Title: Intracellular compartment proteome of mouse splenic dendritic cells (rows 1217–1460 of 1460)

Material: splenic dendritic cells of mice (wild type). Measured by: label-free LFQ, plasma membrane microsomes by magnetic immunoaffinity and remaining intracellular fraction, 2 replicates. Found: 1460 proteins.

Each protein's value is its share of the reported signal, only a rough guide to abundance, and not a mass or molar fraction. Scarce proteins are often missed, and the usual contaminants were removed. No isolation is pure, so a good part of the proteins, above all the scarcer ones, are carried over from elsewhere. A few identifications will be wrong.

1217. Uchl5 (Ubiquitin carboxyl-terminal hydrolase isozyme L5)  29 ppm, found in 1 of 2
1218. Vps16 (Vacuolar protein sorting-associated protein 16 homolog)  29 ppm, found in 1 of 2
1219. Man1b1 (Endoplasmic reticulum mannosyl-oligosaccharide 1,2-alpha-mannosidase)  29 ppm, found in 1 of 2
1220. Efr3a (Protein EFR3 homolog A)  29 ppm, found in 1 of 2
1221. Pgam1 (Phosphoglycerate mutase 1)  29 ppm
1222. Rangap1 (Ran GTPase-activating protein 1)  29 ppm, found in 1 of 2
1223. Tomm5 (Mitochondrial import receptor subunit TOM5 homolog)  28 ppm
1224. Mcm4 (DNA replication licensing factor MCM4)  28 ppm, found in 1 of 2
1225. Rab5b (Ras-related protein Rab-5B)  28 ppm, found in 1 of 2
1226. Yipf4 (Protein YIPF4)  28 ppm, found in 1 of 2
1227. Ywhab (14-3-3 protein beta/alpha)  28 ppm, found in 1 of 2
1228. Rps12 (Small ribosomal subunit protein eS12)  28 ppm
1229. Twf2 (Twinfilin-2)  27 ppm, found in 1 of 2
1230. Rnaset2b/Rnaset2a (Ribonuclease T2-B)  27 ppm, found in 1 of 2
1231. Mrpl23 (Large ribosomal subunit protein uL23m)  27 ppm, found in 1 of 2
1232. Mrps7 (Small ribosomal subunit protein uS7m)  27 ppm
1233. Agk (Acylglycerol kinase, mitochondrial)  27 ppm, found in 1 of 2
1234. Nhp2 (H/ACA ribonucleoprotein complex subunit 2)  27 ppm
1235. Galnt1 (Polypeptide N-acetylgalactosaminyltransferase 1)  26 ppm, found in 1 of 2
1236. Trabd (TraB domain-containing protein)  26 ppm, found in 1 of 2
1237. Cbr4 (3-oxoacyl-[acyl-carrier-protein] reductase)  26 ppm, found in 1 of 2
1238. Septin9 (Septin-9)  26 ppm, found in 1 of 2
1239. Akr7a2 (Aflatoxin B1 aldehyde reductase member 2)  26 ppm, found in 1 of 2
1240. Rad21 (Double-strand-break repair protein rad21 homolog)  26 ppm
1241. Gorasp2 (Golgi reassembly-stacking protein 2)  26 ppm, found in 1 of 2
1242. Rragc/Rragd (Ras-related GTP-binding protein C)  25 ppm, found in 1 of 2
1243. Aldh3b1 (Aldehyde dehydrogenase family 3 member B1)  25 ppm
1244. Dpm3 (Dolichol-phosphate mannosyltransferase subunit 3)  25 ppm, found in 1 of 2
1245. Mrto4 (mRNA turnover protein 4 homolog)  25 ppm, found in 1 of 2
1246. Pgam5 (Serine/threonine-protein phosphatase PGAM5, mitochondrial)  25 ppm, found in 1 of 2
1247. Eif3d (Eukaryotic translation initiation factor 3 subunit D)  25 ppm, found in 1 of 2
1248. Alcam (CD166 antigen)  24 ppm
1249. Dpp4 (Dipeptidyl peptidase 4)  24 ppm
1250. Arhgdib (Rho GDP-dissociation inhibitor 2)  24 ppm, found in 1 of 2
1251. Pigt (GPI-anchor transamidase component PIGT)  24 ppm, found in 1 of 2
1252. Stxbp2 (Syntaxin-binding protein 2)  24 ppm
1253. Mrrf (Ribosome-recycling factor, mitochondrial)  24 ppm, found in 1 of 2
1254. Spryd4 (SPRY domain-containing protein 4)  24 ppm, found in 1 of 2
1255. Tmem168 (Transmembrane protein 168)  24 ppm
1256. Poldip2 (Polymerase delta-interacting protein 2)  24 ppm, found in 1 of 2
1257. Rfc3 (Replication factor C subunit 3)  24 ppm
1258. Ptprj (Receptor-type tyrosine-protein phosphatase eta)  23 ppm, found in 1 of 2
1259. Iqgap2 (Ras GTPase-activating-like protein IQGAP2)  23 ppm
1260. Slc33a1 (Acetyl-coenzyme A transporter 1)  23 ppm
1261. Actl6a (Actin-like protein 6A)  23 ppm, found in 1 of 2
1262. Stx4 (Syntaxin-4)  23 ppm, found in 1 of 2
1263. Tbrg4 (FAST kinase domain-containing protein 4)  23 ppm, found in 1 of 2
1264. Mtnd1 (NADH-ubiquinone oxidoreductase chain 1)  23 ppm, found in 1 of 2
1265. Cox15 (Heme A synthase COX15)  23 ppm, found in 1 of 2
1266. Stk4 (Serine/threonine-protein kinase 4)  23 ppm
1267. Ppp2ca/Ppp2cb (Serine/threonine-protein phosphatase 2A catalytic subunit alpha isoform)  23 ppm, found in 1 of 2
1268. Frg1 (Protein FRG1)  23 ppm, found in 1 of 2
1269. Fmo5 (Flavin-containing monooxygenase 5)  22 ppm, found in 1 of 2
1270. Crnkl1 (Crooked neck-like protein 1)  22 ppm, found in 1 of 2
1271. Hcls1 (Hematopoietic lineage cell-specific protein)  22 ppm, found in 1 of 2
1272. Cnot1 (CCR4-NOT transcription complex subunit 1)  22 ppm
1273. Smu1 (WD40 repeat-containing protein SMU1)  22 ppm, found in 1 of 2
1274. Basp1 (Brain acid soluble protein 1)  22 ppm, found in 1 of 2
1275. Rap1a (Ras-related protein Rap-1A)  22 ppm, found in 1 of 2
1276. Fnbp1 (Formin-binding protein 1)  22 ppm, found in 1 of 2
1277. Pcyox1 (Prenylcysteine oxidase 1)  21 ppm
1278. Eif3h (Eukaryotic translation initiation factor 3 subunit H)  21 ppm, found in 1 of 2
1279. Entpd1 (Ectonucleoside triphosphate diphosphohydrolase 1)  21 ppm, found in 1 of 2
1280. Psmd7 (26S proteasome non-ATPase regulatory subunit 7)  21 ppm, found in 1 of 2
1281. Lipe (Hormone-sensitive lipase)  21 ppm, found in 1 of 2
1282. Bcap29 (B-cell receptor-associated protein 29)  21 ppm, found in 1 of 2
1283. Dnajb6 (DnaJ homolog subfamily B member 6)  21 ppm, found in 1 of 2
1284. Ybx3 (Y-box-binding protein 3)  21 ppm, found in 1 of 2
1285. Ddrgk1 (DDRGK domain-containing protein 1)  21 ppm, found in 1 of 2
1286. Sema4a (Semaphorin-4A)  21 ppm, found in 1 of 2
1287. Fth1 (Ferritin heavy chain)  21 ppm, found in 1 of 2
1288. Clec9a (C-type lectin domain family 9 member A)  20 ppm, found in 1 of 2
1289. Tubgcp3 (Gamma-tubulin complex component 3)  20 ppm, found in 1 of 2
1290. Gcat (2-amino-3-ketobutyrate coenzyme A ligase, mitochondrial)  20 ppm, found in 1 of 2
1291. Smc1a (Structural maintenance of chromosomes protein 1A)  20 ppm, found in 1 of 2
1292. Rae1 (mRNA export factor)  20 ppm, found in 1 of 2
1293. Mtx2 (Metaxin-2)  20 ppm, found in 1 of 2
1294. Ube2j1 (Ubiquitin-conjugating enzyme E2 J1)  20 ppm, found in 1 of 2
1295. Agpat3 (1-acyl-sn-glycerol-3-phosphate acyltransferase gamma)  20 ppm, found in 1 of 2
1296. Rab35 (Ras-related protein Rab-35)  19 ppm, found in 1 of 2
1297. Sf3b6 (Splicing factor 3B subunit 6)  19 ppm, found in 1 of 2
1298. Ptdss1 (Phosphatidylserine synthase 1)  19 ppm, found in 1 of 2
1299. Gfer (FAD-linked sulfhydryl oxidase ALR)  19 ppm, found in 1 of 2
1300. Thoc1 (THO complex subunit 1)  19 ppm, found in 1 of 2
1301. Ly9 (T-lymphocyte surface antigen Ly-9)  19 ppm, found in 1 of 2
1302. Supv3l1 (ATP-dependent RNA helicase SUPV3L1, mitochondrial)  19 ppm, found in 1 of 2
1303. Acp6 (Lysophosphatidic acid phosphatase type 6)  19 ppm, found in 1 of 2
1304. Tmem192 (Transmembrane protein 192)  19 ppm, found in 1 of 2
1305. Fam98b (Protein FAM98B)  19 ppm, found in 1 of 2
1306. Itgb7 (Integrin beta-7)  19 ppm, found in 1 of 2
1307. Taok3 (Serine/threonine-protein kinase TAO3)  19 ppm, found in 1 of 2
1308. Dnm2 (Dynamin-2)  19 ppm, found in 1 of 2
1309. Fmr1 (Fragile X messenger ribonucleoprotein 1)  19 ppm
1310. Map4k1 (Mitogen-activated protein kinase kinase kinase kinase 1)  18 ppm, found in 1 of 2
1311. Cyp27a1 (Sterol 26-hydroxylase, mitochondrial)  18 ppm, found in 1 of 2
1312. Mrps17 (Small ribosomal subunit protein uS17m)  18 ppm, found in 1 of 2
1313. Smarca5 (SWI/SNF-related matrix-associated actin-dependent regulator of chromatin subfamily A member 5)  18 ppm, found in 1 of 2
1314. Lman2l (VIP36-like protein)  18 ppm, found in 1 of 2
1315. Naxd (ATP-dependent (S)-NAD(P)H-hydrate dehydratase)  18 ppm, found in 1 of 2
1316. Eef1e1 (Eukaryotic translation elongation factor 1 epsilon-1)  18 ppm, found in 1 of 2
1317. Rfc4 (Replication factor C subunit 4)  18 ppm, found in 1 of 2
1318. Ccdc134 (Coiled-coil domain-containing protein 134)  18 ppm, found in 1 of 2
1319. Odr4 (Protein odr-4 homolog)  18 ppm, found in 1 of 2
1320. Tnpo1 (Transportin-1)  18 ppm, found in 1 of 2
1321. Chid1 (Chitinase domain-containing protein 1)  18 ppm, found in 1 of 2
1322. Gnpat (Dihydroxyacetone phosphate acyltransferase)  18 ppm, found in 1 of 2
1323. Smarce1 (SWI/SNF-related matrix-associated actin-dependent regulator of chromatin subfamily E member 1)  18 ppm, found in 1 of 2
1324. Lrch1 (Leucine-rich repeat and calponin homology domain-containing protein 1)  18 ppm, found in 1 of 2
1325. Sars2 (Serine--tRNA ligase, mitochondrial)  18 ppm, found in 1 of 2
1326. Gpd1l (Glycerol-3-phosphate dehydrogenase 1-like protein)  18 ppm, found in 1 of 2
1327. Napg (Gamma-soluble NSF attachment protein)  18 ppm, found in 1 of 2
1328. Rab30 (Ras-related protein Rab-30)  18 ppm, found in 1 of 2
1329. Trim30a (Tripartite motif-containing protein 30A)  18 ppm, found in 1 of 2
1330. Retreg3 (Reticulophagy regulator 3)  17 ppm, found in 1 of 2
1331. Api5 (Apoptosis inhibitor 5)  17 ppm, found in 1 of 2
1332. Tprg1l (Tumor protein p63-regulated gene 1-like protein)  17 ppm, found in 1 of 2
1333. Polr2a (DNA-directed RNA polymerase II subunit RPB1)  17 ppm, found in 1 of 2
1334. Arl1 (ADP-ribosylation factor-like protein 1)  17 ppm, found in 1 of 2
1335. Rbm3 (RNA-binding protein 3)  17 ppm, found in 1 of 2
1336. Upf1 (Regulator of nonsense transcripts 1)  17 ppm, found in 1 of 2
1337. Mrpl19 (Large ribosomal subunit protein bL19m)  17 ppm, found in 1 of 2
1338. Abhd16a (Phosphatidylserine lipase ABHD16A)  17 ppm, found in 1 of 2
1339. Mrpl18 (Large ribosomal subunit protein uL18m)  17 ppm, found in 1 of 2
1340. Strn (Striatin)  17 ppm, found in 1 of 2
1341. Eif2a (Eukaryotic translation initiation factor 2A)  16 ppm, found in 1 of 2
1342. Tor3a (Torsin-3A)  16 ppm, found in 1 of 2
1343. Ube2d3/Ube2d2/Ube2d2b (Ubiquitin-conjugating enzyme E2 D3)  16 ppm, found in 1 of 2
1344. Xab2 (Pre-mRNA-splicing factor SYF1)  16 ppm, found in 1 of 2
1345. Gsn (Gelsolin)  16 ppm, found in 1 of 2
1346. Wdr91 (WD repeat-containing protein 91)  16 ppm, found in 1 of 2
1347. Clpx (ATP-dependent clpX-like chaperone, mitochondrial)  16 ppm, found in 1 of 2
1348. Mpst (3-mercaptopyruvate sulfurtransferase)  16 ppm, found in 1 of 2
1349. Fam20b (Glycosaminoglycan xylosylkinase)  16 ppm, found in 1 of 2
1350. Adrm1 (Proteasomal ubiquitin receptor ADRM1)  16 ppm, found in 1 of 2
1351. Inpp5k (Inositol polyphosphate 5-phosphatase K)  16 ppm, found in 1 of 2
1352. Pym1 (Partner of Y14 and mago)  16 ppm, found in 1 of 2
1353. Rfc5 (Replication factor C subunit 5)  16 ppm, found in 1 of 2
1354. Mrc1 (Macrophage mannose receptor 1)  16 ppm, found in 1 of 2
1355. Tmem115 (Transmembrane protein 115)  16 ppm, found in 1 of 2
1356. Ik (Protein Red)  16 ppm
1357. B4galt1 (Beta-1,4-galactosyltransferase 1)  16 ppm, found in 1 of 2
1358. Ddb1 (DNA damage-binding protein 1)  16 ppm, found in 1 of 2
1359. Eri1 (3'-5' exoribonuclease 1)  15 ppm, found in 1 of 2
1360. Birc6 (Dual E2 ubiquitin-conjugating enzyme/E3 ubiquitin-protein ligase BIRC6)  15 ppm, found in 1 of 2
1361. Mrpl44 (Large ribosomal subunit protein mL44)  15 ppm, found in 1 of 2
1362. Ezr (Ezrin)  15 ppm, found in 1 of 2
1363. Eml3 (Echinoderm microtubule-associated protein-like 3)  15 ppm, found in 1 of 2
1364. Bst1 (ADP-ribosyl cyclase/cyclic ADP-ribose hydrolase 2)  15 ppm, found in 1 of 2
1365. Arhgap17 (Rho GTPase-activating protein 17)  15 ppm, found in 1 of 2
1366. Ewsr1 (RNA-binding protein EWS)  15 ppm, found in 1 of 2
1367. Atp2c1 (Calcium-transporting ATPase type 2C member 1)  15 ppm, found in 1 of 2
1368. Aldh16a1 (Aldehyde dehydrogenase family 16 member A1)  15 ppm, found in 1 of 2
1369. Dhodh (Dihydroorotate dehydrogenase (quinone), mitochondrial)  15 ppm, found in 1 of 2
1370. Pex11b (Peroxisomal membrane protein 11B)  15 ppm, found in 1 of 2
1371. Golph3/Golph3l (Golgi phosphoprotein 3)  15 ppm, found in 1 of 2
1372. Uqcc1 (Ubiquinol-cytochrome c reductase complex assembly factor 1)  15 ppm, found in 1 of 2
1373. Ppih (Peptidyl-prolyl cis-trans isomerase H)  14 ppm, found in 1 of 2
1374. Ptges2 (Prostaglandin E synthase 2)  14 ppm, found in 1 of 2
1375. Cux1 (Protein CASP)  14 ppm, found in 1 of 2
1376. Srpk1 (SRSF protein kinase 1)  14 ppm, found in 1 of 2
1377. Rnh1 (Ribonuclease inhibitor)  14 ppm, found in 1 of 2
1378. Agpat5 (1-acyl-sn-glycerol-3-phosphate acyltransferase epsilon)  14 ppm, found in 1 of 2
1379. Pitpna (Phosphatidylinositol transfer protein alpha isoform)  14 ppm, found in 1 of 2
1380. Ptgs1 (Prostaglandin G/H synthase 1)  14 ppm, found in 1 of 2
1381. Pds5b (Sister chromatid cohesion protein PDS5 homolog B)  14 ppm, found in 1 of 2
1382. Rras2 (Ras-related protein R-Ras2)  14 ppm, found in 1 of 2
1383. Atl2 (Atlastin-2)  13 ppm, found in 1 of 2
1384. Mecr (Enoyl-[acyl-carrier-protein] reductase, mitochondrial)  13 ppm, found in 1 of 2
1385. Sil1 (Nucleotide exchange factor SIL1)  13 ppm, found in 1 of 2
1386. Psmb7 (Proteasome subunit beta type-7)  13 ppm, found in 1 of 2
1387. Tamm41 (Phosphatidate cytidylyltransferase, mitochondrial)  13 ppm, found in 1 of 2
1388. Prtn3 (Myeloblastin)  13 ppm, found in 1 of 2
1389. Phf5a (PHD finger-like domain-containing protein 5A)  13 ppm, found in 1 of 2
1390. Parp4 (Protein mono-ADP-ribosyltransferase PARP4)  13 ppm, found in 1 of 2
1391. Mrpl11 (Large ribosomal subunit protein uL11m)  13 ppm, found in 1 of 2
1392. Mccc2 (Methylcrotonoyl-CoA carboxylase beta chain, mitochondrial)  13 ppm, found in 1 of 2
1393. Elane (Neutrophil elastase)  13 ppm, found in 1 of 2
1394. Aaas (Aladin)  12 ppm, found in 1 of 2
1395. Ilk (Scaffold protein ILK)  12 ppm, found in 1 of 2
1396. S100a11 (Protein S100-A11)  12 ppm, found in 1 of 2
1397. Picalm (Phosphatidylinositol-binding clathrin assembly protein)  12 ppm, found in 1 of 2
1398. Lyar (Cell growth-regulating nucleolar protein)  12 ppm, found in 1 of 2
1399. Sel1l (Protein sel-1 homolog 1)  12 ppm, found in 1 of 2
1400. Pex14 (Peroxisomal membrane protein PEX14)  12 ppm, found in 1 of 2
1401. Emc7 (Endoplasmic reticulum membrane protein complex subunit 7)  12 ppm, found in 1 of 2
1402. Dhx30 (ATP-dependent RNA helicase DHX30)  12 ppm, found in 1 of 2
1403. Park7 (Parkinson disease protein 7 homolog)  11 ppm, found in 1 of 2
1404. Grwd1 (Glutamate-rich WD repeat-containing protein 1)  11 ppm, found in 1 of 2
1405. Arf6 (ADP-ribosylation factor 6)  11 ppm, found in 1 of 2
1406. Kpna3 (Importin subunit alpha-4)  11 ppm, found in 1 of 2
1407. Dtymk (Thymidylate kinase)  11 ppm, found in 1 of 2
1408. Numa1 (Nuclear mitotic apparatus protein 1)  11 ppm, found in 1 of 2
1409. Mcu (Calcium uniporter protein, mitochondrial)  10 ppm, found in 1 of 2
1410. Comt (Catechol O-methyltransferase)  10 ppm, found in 1 of 2
1411. Dpf2 (Zinc finger protein ubi-d4)  10 ppm, found in 1 of 2
1412. Ubxn4 (UBX domain-containing protein 4)  10 ppm, found in 1 of 2
1413. Rack1 (Small ribosomal subunit protein RACK1)  9.7 ppm, found in 1 of 2
1414. Atp6v1e1 (V-type proton ATPase subunit E 1)  9.6 ppm, found in 1 of 2
1415. Luc7l (Putative RNA-binding protein Luc7-like 1)  9.5 ppm, found in 1 of 2
1416. Pofut1 (GDP-fucose protein O-fucosyltransferase 1)  9.4 ppm, found in 1 of 2
1417. Tra2a (Transformer-2 protein homolog alpha)  9.3 ppm, found in 1 of 2
1418. mt-Nd2 (NADH-ubiquinone oxidoreductase chain 2)  9.1 ppm, found in 1 of 2
1419. Pes1 (Pescadillo homolog)  9.1 ppm, found in 1 of 2
1420. Phgdh (D-3-phosphoglycerate dehydrogenase)  9 ppm, found in 1 of 2
1421. Glod4 (Glyoxalase domain-containing protein 4)  8.8 ppm, found in 1 of 2
1422. Dars2 (Aspartate--tRNA ligase, mitochondrial)  8.5 ppm, found in 1 of 2
1423. Comtd1 (Catechol O-methyltransferase domain-containing protein 1)  8.5 ppm, found in 1 of 2
1424. Grb2 (Growth factor receptor-bound protein 2)  8.5 ppm, found in 1 of 2
1425. Wdr11 (WD repeat-containing protein 11)  8.3 ppm, found in 1 of 2
1426. Mospd1 (Motile sperm domain-containing protein 1)  8.3 ppm, found in 1 of 2
1427. Fech (Ferrochelatase, mitochondrial)  8.3 ppm, found in 1 of 2
1428. Glipr1 (Glioma pathogenesis-related protein 1)  8.2 ppm, found in 1 of 2
1429. Gng5 (Guanine nucleotide-binding protein G(I)/G(S)/G(O) subunit gamma-5)  8 ppm, found in 1 of 2
1430. Vps45 (Vacuolar protein sorting-associated protein 45)  8 ppm, found in 1 of 2
1431. Apoe (Apolipoprotein E)  7.9 ppm, found in 1 of 2
1432. Ptpmt1 (Phosphatidylglycerophosphatase and protein-tyrosine phosphatase 1)  7.8 ppm, found in 1 of 2
1433. Cyp4f3 (Cytochrome P450 4F3)  7.5 ppm, found in 1 of 2
1434. Retreg1 (Reticulophagy regulator 1)  7.5 ppm, found in 1 of 2
1435. Sec23b (Protein transport protein Sec23B)  7.5 ppm, found in 1 of 2
1436. Ndufaf2 (NADH dehydrogenase [ubiquinone] 1 alpha subcomplex assembly factor 2)  7.4 ppm, found in 1 of 2
1437. Rhot1 (Mitochondrial Rho GTPase 1)  6.9 ppm, found in 1 of 2
1438. Plcg2 (1-phosphatidylinositol 4,5-bisphosphate phosphodiesterase gamma-2)  6.9 ppm, found in 1 of 2
1439. Eif4g1 (Eukaryotic translation initiation factor 4 gamma 1)  6.5 ppm, found in 1 of 2
1440. Gsr (Glutathione reductase, mitochondrial)  6.5 ppm, found in 1 of 2
1441. Snw1 (SNW domain-containing protein 1)  6.3 ppm, found in 1 of 2
1442. Copg1 (Coatomer subunit gamma-1)  6 ppm, found in 1 of 2
1443. Mrps26 (Small ribosomal subunit protein mS26)  5.7 ppm, found in 1 of 2
1444. Tpm4 (Tropomyosin alpha-4 chain)  5.3 ppm, found in 1 of 2
1445. Prp4k (Serine/threonine-protein kinase PRP4 homolog)  4.9 ppm, found in 1 of 2
1446. Nop16 (Nucleolar protein 16)  4.8 ppm, found in 1 of 2
1447. Slamf8 (SLAM family member 8)  4.8 ppm, found in 1 of 2
1448. Ints4 (Integrator complex subunit 4)  4.7 ppm, found in 1 of 2
1449. Bnip1 (Vesicle transport protein SEC20)  4.5 ppm, found in 1 of 2
1450. Bud31 (Protein BUD31 homolog)  4.4 ppm, found in 1 of 2
1451. Tubgcp2 (Gamma-tubulin complex component 2)  4.3 ppm, found in 1 of 2
1452. Ifi35 (Interferon-induced 35 kDa protein homolog)  4.1 ppm, found in 1 of 2
1453. Nop9 (Nucleolar protein 9)  3.9 ppm, found in 1 of 2
1454. Borcs6 (BLOC-1-related complex subunit 6)  3.9 ppm, found in 1 of 2
1455. Gid8 (Glucose-induced degradation protein 8 homolog)  3.9 ppm, found in 1 of 2
1456. Elob (Elongin-B)  2.7 ppm, found in 1 of 2
1457. Sf1 (Splicing factor 1)  2.3 ppm, found in 1 of 2
1458. Rars2 (Probable arginine--tRNA ligase, mitochondrial)  1.4 ppm, found in 1 of 2
1459. Gpi (Glucose-6-phosphate isomerase)  1.2 ppm, found in 1 of 2
1460. Wdr81 (WD repeat-containing protein 81)  1.1 ppm, found in 1 of 2